== Trypanosoma cruzi Tc00.1047053506933.30 (Ubiquitin-protein ligase-like) ==

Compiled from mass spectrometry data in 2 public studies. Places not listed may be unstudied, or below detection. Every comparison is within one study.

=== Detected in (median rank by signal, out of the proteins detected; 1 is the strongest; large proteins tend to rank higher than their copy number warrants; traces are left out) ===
  cultured cells	rank 1400 of 3200 (1 study)
  cultured cells (Trypanosoma cruzi with Rattus norvegicus)	rank 1800 of 3100 (1 study)
  epimastigotes	rank 3600 of 7500 (1 study)

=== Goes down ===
  metacyclic trypomastigotes vs epimastigotes, in Trypanosoma cruzi Sylvio X10 metacyclic trypomastigotes purified from culture vs Trypanosoma cruzi Sylvio X10 epimastigotes from axenic culture: 1.6-fold (n=4)
  amastigotes vs epimastigotes, in Trypanosoma cruzi Sylvio X10 amastigotes purified from infected H9-C2 cardiomyocyte cultures vs Trypanosoma cruzi Sylvio X10 epimastigotes from axenic culture: 1.6-fold (n=4)